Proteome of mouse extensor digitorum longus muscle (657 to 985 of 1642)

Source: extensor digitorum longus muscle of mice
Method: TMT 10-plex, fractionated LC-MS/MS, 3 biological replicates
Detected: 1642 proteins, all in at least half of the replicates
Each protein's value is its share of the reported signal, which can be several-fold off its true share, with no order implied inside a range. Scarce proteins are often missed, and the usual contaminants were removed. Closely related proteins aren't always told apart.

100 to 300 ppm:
sn-1-specific diacylglycerol lipase ABHD11 (Abhd11); Actin-binding LIM protein 1 (Ablim1); Isobutyryl-CoA dehydrogenase, mitochondrial (Acad8); Complex I assembly factor ACAD9, mitochondrial (Acad9); Actin-related protein 2 (Actr2); Inactive ADP-ribosyltransferase ARH2 (Adprhl1); Mitochondrial inner membrane m-AAA protease component AFG3L2 (Afg3l2); Aflatoxin B1 aldehyde reductase member 2 (Akr7a2); Ankyrin-3 (Ank3); Annexin A1 (Anxa1); Acylamino-acid-releasing enzyme (Apeh); ADP-ribosylation factor 3 (Arf3); PRA1 family protein 3 (Arl6ip5); Outer mitochondrial transmembrane helix translocase (Atad1); Plasma membrane calcium-transporting ATPase 1 (Atp2b1); ATP synthase F(0) complex subunit f, mitochondrial (Atp5mf); Methylglutaconyl-CoA hydratase, mitochondrial (Auh); Flavin reductase (NADPH) (Blvrb); Calumenin (Calu); Calcium/calmodulin-dependent protein kinase type II subunit beta (Camk2b); Calpain small subunit 1 (Capns1); Carbonyl reductase [NADPH] 1 (Cbr1); Cerebral dopamine neurotrophic factor (Cdnf); Carboxylesterase 1C (Ces1c); Coiled-coil-helix-coiled-coil-helix domain-containing protein 2 (Chchd2); Cartilage intermediate layer protein 1 (Cilp); Cartilage intermediate layer protein 2 (Cilp2); Creatine kinase B-type (Ckb).
Citramalyl-CoA lyase, mitochondrial (Clybl); CCHC-type zinc finger nucleic acid binding protein (Cnbp); Collagen alpha-1(IV) chain (Col4a1); Collagen alpha-2(IV) chain (Col4a2); Collagen alpha-2(V) chain (Col5a2); Cold shock domain-containing protein E1 (Csde1); Cullin-5 (Cul5); NADH-cytochrome b5 reductase 1 (Cyb5r1); Spliceosome RNA helicase Ddx39b (Ddx39b); Probable ATP-dependent RNA helicase DDX6 (Ddx6); Trans-1,2-dihydrobenzene-1,2-diol dehydrogenase (Dhdh); Dehydrogenase/reductase SDR family member 4 (Dhrs4); DnaJ homolog subfamily B member 4 (Dnajb4); Destrin (Dstn); Dysferlin (Dysf); Proteasome adapter and scaffold protein ECM29 (Ecpas); EH domain-containing protein 1 (Ehd1); EH domain-containing protein 4 (Ehd4); Eukaryotic translation initiation factor 2 subunit 3, X-linked (Eif2s3x); Eukaryotic translation initiation factor 3 subunit A (Eif3a); Eukaryotic translation initiation factor 3 subunit C (Eif3c); Eukaryotic translation initiation factor 3 subunit I (Eif3i); Eukaryotic initiation factor 4A-II (Eif4a2); Echinoderm microtubule-associated protein-like 2 (Eml2); Bifunctional epoxide hydrolase 2 (Ephx2); Adrenodoxin, mitochondrial (Fdx1); Fibrinogen alpha chain (Fga); Glyoxalase domain-containing protein 4 (Glod4).
COP9 signalosome complex subunit 1 (Gps1); Growth factor receptor-bound protein 2 (Grb2); Eukaryotic peptide chain release factor GTP-binding subunit ERF3A (Gspt1); Glutathione reductase, mitochondrial (Gsr); Glutathione S-transferase A4 (Gsta4); Histidine--tRNA ligase, cytoplasmic (Hars1); Vigilin (Hdlbp); 3-hydroxyisobutyrate dehydrogenase, mitochondrial (Hibadh); Heterogeneous nuclear ribonucleoprotein A3 (Hnrnpa3); Heterogeneous nuclear ribonucleoprotein M (Hnrnpm); Heat shock protein beta-6 (Hspb6); Scaffold protein ILK (Ilk); Kinectin (Ktn1); Laminin subunit alpha-4 (Lama4); LIM and senescent cell antigen-like-containing domain protein 1 (Lims1); Dual specificity mitogen-activated protein kinase kinase 3 (Map2k3); Dual specificity mitogen-activated protein kinase kinase 6 (Map2k6); Mitogen-activated protein kinase kinase kinase 20 (Map3k20); Mitogen-activated protein kinase 12 (Mapk12); Methylcrotonoyl-CoA carboxylase subunit alpha, mitochondrial (Mccc1); Methylcrotonoyl-CoA carboxylase beta chain, mitochondrial (Mccc2); Methionine aminopeptidase 2 (Metap2); MICOS complex subunit MIC13 (Micos13); Mitochondrial pyruvate carrier 1 (Mpc1); Mannose-6-phosphate isomerase (Mpi); Mitochondrial amidoxime reducing component 2 (Mtarc2); NADH-ubiquinone oxidoreductase chain 1 (Mtnd1); Unconventional myosin-Ic (Myo1c).
Nucleosome assembly protein 1-like 4 (Nap1l4); Asparagine--tRNA ligase, cytoplasmic (Nars1); NADH dehydrogenase [ubiquinone] 1 alpha subcomplex subunit 11 (Ndufa11); Nidogen-2 (Nid2); Omega-amidase NIT2 (Nit2); Cytosolic 5'-nucleotidase 3A (Nt5c3a); Dynamin-like GTPase OPA1, mitochondrial (Opa1); Ubiquitin thioesterase OTUB1 (Otub1); Serine/threonine-protein kinase OSR1 (Oxsr1); Bifunctional phosphoribosylaminoimidazole carboxylase/phosphoribosylaminoimidazole succinocarboxamide synthetase (Paics); Propionyl-CoA carboxylase beta chain, mitochondrial (Pccb); Pyruvate dehydrogenase phosphatase regulatory subunit, mitochondrial (Pdpr); Profilin-1 (Pfn1); Glycerol-3-phosphate phosphatase (Pgp); Phosphatidylinositol transfer protein alpha isoform (Pitpna); Phospholipase A-2-activating protein (Plaa); Plasminogen (Plg); Periostin (Postn); Serine/threonine-protein phosphatase PP1-alpha catalytic subunit (Ppp1ca); Protein phosphatase 3 catalytic subunit alpha (Ppp3ca); cAMP-dependent protein kinase catalytic subunit alpha (Prkaca); Ribose-phosphate pyrophosphokinase 1 (Prps1); Proteasome subunit beta type-1 (Psmb1); Proteasome subunit beta type-4 (Psmb4); Proteasome subunit beta type-5 (Psmb5); Proteasome subunit beta type-6 (Psmb6); 26S proteasome regulatory subunit 4 (Psmc1); 26S proteasome non-ATPase regulatory subunit 11 (Psmd11).
Prostaglandin E synthase 2 (Ptges2); Ras-related protein Rab-1A (Rab1a); RNA-binding motif protein, X chromosome (Rbmx); Large ribosomal subunit protein uL5 (Rpl11); Large ribosomal subunit protein uL13 (Rpl13a); Large ribosomal subunit protein eL22 (Rpl22); Large ribosomal subunit protein eL29 (Rpl29); Large ribosomal subunit protein uL3 (Rpl3); Large ribosomal subunit protein eL33 (Rpl35a); Large ribosomal subunit protein eL42 (Rpl36a); Small ribosomal subunit protein eS10 (Rps10); Small ribosomal subunit protein uS11 (Rps14); Small ribosomal subunit protein uS8 (Rps15a); Small ribosomal subunit protein uS10 (Rps20); Small ribosomal subunit protein eS27 (Rps27); RNA transcription, translation and transport factor protein (RTRAF); Protein S100-A11 (S100a11); Protein S100-A6 (S100a6); Serine--tRNA ligase, cytoplasmic (Sars1); Vesicle-trafficking protein SEC22b (Sec22b); Alpha-1-antitrypsin 1-2 (Serpina1b); Alpha-1-antitrypsin 1-4 (Serpina1d); Antithrombin-III (Serpinc1); Alpha-sarcoglycan (Sgca); Beta-sarcoglycan (Sgcb); Small muscular protein (Smpx); Smoothelin-like protein 2 (Smtnl2); Serine/arginine-rich splicing factor 1 (Srsf1).
Serine/arginine-rich splicing factor 3 (Srsf3); Starch-binding domain-containing protein 1 (Stbd1); Serine-threonine kinase receptor-associated protein (Strap); TAR DNA-binding protein 43 (Tardbp); Transketolase (Tkt); Tropomodulin-1 (Tmod1); Twinfilin-2 (Twf2); Beta-taxilin (Txlnb); Ubiquitin-conjugating enzyme E2 D1 (Ube2d1); Valine--tRNA ligase (Vars1).

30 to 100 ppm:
ATP-binding cassette sub-family C member 9 (Abcc9); Acyl-coenzyme A thioesterase 13 (Acot13); Acyl-coenzyme A thioesterase 2, mitochondrial (Acot2); Peroxisomal acyl-coenzyme A oxidase 1 (Acox1); 2-aminoethanethiol dioxygenase (Ado); 1-acyl-sn-glycerol-3-phosphate acyltransferase gamma (Agpat3); Adenylate kinase 2, mitochondrial (Ak2); Aldose reductase-related protein 2 (Akr1b8); Alpha-aminoadipic semialdehyde dehydrogenase (Aldh7a1); Anoctamin-10 (Ano10); Acidic leucine-rich nuclear phosphoprotein 32 family member A (Anp32a); Annexin A3 (Anxa3); C->U-editing enzyme APOBEC-2 (Apobec2); Adenine phosphoribosyltransferase (Aprt); ADP-ribosylation factor-like protein 8B (Arl8b).
Actin-related protein 2/3 complex subunit 4 (Arpc4); Ecto-ADP-ribosyltransferase 3 (Art3); ATPase family AAA domain-containing protein 3A (Atad3a); V-type proton ATPase catalytic subunit A (Atp6v1a); Basal cell adhesion molecule (Bcam); Bcl-2-like protein 13 (Bcl2l13); Bleomycin hydrolase (Blmh); eIF5-mimic protein 1 (Bzw2); Calcium-binding protein 39 (Cab39); Adenylyl cyclase-associated protein 1 (Cap1); Macrophage-capping protein (Capg); Calpain-3 (Capn3); 3-oxoacyl-[acyl-carrier-protein] reductase (Cbr4); Complement factor H (Cfh); CDGSH iron-sulfur domain-containing protein 2 (Cisd2).
CDGSH iron-sulfur domain-containing protein 3, mitochondrial (Cisd3); ATP-dependent Clp protease proteolytic subunit, mitochondrial (Clpp); Chymase (Cma1); UMP-CMP kinase (Cmpk1); Collagen alpha-1(XV) chain (Col15a1); Coatomer subunit beta' (Copb2); COP9 signalosome complex subunit 2 (Cops2); COP9 signalosome complex subunit 3 (Cops3); COP9 signalosome complex subunit 5 (Cops5); 2-methoxy-6-polyprenyl-1,4-benzoquinol methylase, mitochondrial (Coq5); Coronin-6 (Coro6); Cytochrome c oxidase subunit 7A2, mitochondrial (Cox7a2); Mast cell carboxypeptidase A (Cpa3); Cystatin-C (Cst3); Dynactin subunit 1 (Dctn1).
Dynactin subunit 2 (Dctn2); Dolichyl-diphosphooligosaccharide--protein glycosyltransferase 48 kDa subunit (Ddost); D-dopachrome decarboxylase (Ddt); ATP-dependent RNA helicase DDX1 (Ddx1); Probable ATP-dependent RNA helicase DDX5 (Ddx5); Protein diaphanous homolog 1 (Diaph1); DnaJ homolog subfamily A member 3, mitochondrial (Dnaja3); DnaJ homolog subfamily B member 11 (Dnajb11); Aspartyl aminopeptidase (Dnpep); Endothelial differentiation-related factor 1 (Edf1); Eukaryotic initiation factor 4A-I (Eif4a1); Protein FAM136A (Fam136a); Fructose-1,6-bisphosphatase isozyme 2 (Fbp2); Ferrochelatase, mitochondrial (Fech); Mitochondrial fission 1 protein (Fis1).
Fat storage-inducing transmembrane protein 1 (Fitm1); Rab GDP dissociation inhibitor alpha (Gdi1); Elongation factor G, mitochondrial (Gfm1); Glutaredoxin-1 (Glrx); Glutaredoxin-related protein 5, mitochondrial (Glrx5); Guanine nucleotide-binding protein G(i) subunit alpha-2 (Gnai2); Glyoxylate reductase/hydroxypyruvate reductase (Grhpr); Glutathione S-transferase kappa 1 (Gstk1); Histone H1.4 (H1-4); Histone H2A.Z (H2az1); Histone H3.1 (H3c1); Hemoglobin subunit beta-2 (Hbb-b2); Haloacid dehalogenase-like hydrolase domain-containing protein 2 (Hdhd2); Adenosine 5'-monophosphoramidase HINT2 (Hint2); Heterogeneous nuclear ribonucleoprotein A1 (Hnrnpa1).
Heterogeneous nuclear ribonucleoproteins C1/C2 (Hnrnpc); Heterogeneous nuclear ribonucleoprotein D0 (Hnrnpd); Heterogeneous nuclear ribonucleoprotein H (Hnrnph1); Hydroxysteroid dehydrogenase-like protein 2 (Hsdl2); Heat shock protein beta-2 (Hspb2); Heat shock protein beta-3 (Hspb3); Isoleucine--tRNA ligase, mitochondrial (Iars2); Importin-7 (Ipo7); Ras GTPase-activating-like protein IQGAP1 (Iqgap1); Integrin alpha-7 (Itga7); Far upstream element-binding protein 2 (Khsrp); Kinesin-1 heavy chain (Kif5b); Kelch-like protein 31 (Klhl31); Importin subunit alpha-5 (Kpna1); Kynurenine--oxoglutarate transaminase 1 (Kyat1).
Lysosome-associated membrane glycoprotein 1 (Lamp1); Glutathione S-transferase LANCL1 (Lancl1); Protein lin-7 homolog A (Lin7a); Dual specificity mitogen-activated protein kinase kinase 4 (Map2k4); Mast cell protease 4 (Mcpt4); Lactadherin (Mfge8); Mitochondrial fission process protein 1 (Mtfp1); Myosin light chain kinase, smooth muscle (Mylk); Unconventional myosin-XVIIIa (Myo18a); N-acetylneuraminate-9-phosphate synthase (Nans); Alpha-soluble NSF attachment protein (Napa); Nucleoside diphosphate kinase A (Nme1); BOS complex subunit NOMO1 (Nomo1); Nuclear protein localization protein 4 homolog (Nploc4); Oxysterol-binding protein 1 (Osbp).
Polyadenylate-binding protein 1 (Pabpc1); Protein kinase C and casein kinase substrate in neurons protein 2 (Pacsin2); Palladin (Palld); 28 kDa heat- and acid-stable phosphoprotein (Pdap1); Programmed cell death protein 5 (Pdcd5); 6-phosphogluconolactonase (Pgls); Presequence protease, mitochondrial (Pitrm1); cAMP-dependent protein kinase inhibitor alpha (Pkia); Inorganic pyrophosphatase 2, mitochondrial (Ppa2); Peptidyl-prolyl cis-trans isomerase F, mitochondrial (Ppif); Serine/threonine-protein phosphatase PP1-beta catalytic subunit (Ppp1cb); Protein phosphatase 1 regulatory subunit 7 (Ppp1r7); Calcineurin subunit B type 1 (Ppp3r1); Serine/threonine-protein phosphatase 5 (Ppp5c); Pre-mRNA-processing factor 19 (Prpf19).
Proteasome subunit alpha type-2 (Psma2); Proteasome subunit alpha type-5 (Psma5); 26S proteasome non-ATPase regulatory subunit 12 (Psmd12); 26S proteasome non-ATPase regulatory subunit 14 (Psmd14); 26S proteasome non-ATPase regulatory subunit 8 (Psmd8); Prostaglandin E synthase 3 (Ptges3); Prostaglandin reductase 2 (Ptgr2); Parathymosin (Ptms); Transcriptional activator protein Pur-alpha (Pura); Ras-related protein Rab-14 (Rab14); Large ribosomal subunit protein eL20 (Rpl18a); Large ribosomal subunit protein eL28 (Rpl28); Large ribosomal subunit protein eL32 (Rpl32); Large ribosomal subunit protein eL34 (Rpl34); Large ribosomal subunit protein eL36 (Rpl36).
Large ribosomal subunit protein eL43 (Rpl37a); Large ribosomal subunit protein uL6 (Rpl9); Small ribosomal subunit protein eS26 (Rps26); Ubiquitin-ribosomal protein eS31 fusion protein (Rps27a); Small ribosomal subunit protein eS28 (Rps28); Serine/threonine-protein kinase SBK2 (Sbk2); Epimerase family protein SDR39U1 (Sdr39u1); Protein transport protein Sec23A (Sec23a); Serpin H1 (Serpinh1); S-phase kinase-associated protein 1 (Skp1); Monocarboxylate transporter 4 (Slc16a3); Spermine synthase (Sms); Gamma-synuclein (Sncg); Staphylococcal nuclease domain-containing protein 1 (Snd1); Sorbin and SH3 domain-containing protein 2 (Sorbs2).
SPRY domain-containing protein 4 (Spryd4); Steroid receptor RNA activator 1 (Sra1); Succinate--CoA ligase [GDP-forming] subunit beta, mitochondrial (Suclg2); Heterogeneous nuclear ribonucleoprotein Q (Syncrip); Synaptophysin-like protein 1 (Sypl1); Translational activator of cytochrome c oxidase 1 (Taco1); Transferrin receptor protein 1 (Tfrc); Mitochondrial import inner membrane translocase subunit Tim13 (Timm13); Transmembrane protein 11, mitochondrial (Tmem11); Thymosin beta-4 (Tmsb4x); Tenascin (Tnc); Tensin-3 (Tns3); Torsin-1A-interacting protein 1 (Tor1aip1); Cdc42-interacting protein 4 (Trip10); Translin (Tsn).
Ubiquitin-associated protein 2-like (Ubap2l); Ubiquitin-conjugating enzyme E2 D3 (Ube2d3); Ubiquitin-conjugating enzyme E2 variant 1 (Ube2v1); Ubiquitin-fold modifier-conjugating enzyme 1 (Ufc1); General vesicular transport factor p115 (Uso1); Ubiquitin carboxyl-terminal hydrolase 14 (Usp14); Synaptic vesicle membrane protein VAT-1 homolog (Vat1); Vacuolar protein sorting-associated protein 29 (Vps29); Wolframin (Wfs1); Xaa-Pro aminopeptidase 1 (Xpnpep1); 14-3-3 protein beta/alpha (Ywhab); 14-3-3 protein eta (Ywhah); 14-3-3 protein theta (Ywhaq); CAAX prenyl protease 1 homolog (Zmpste24).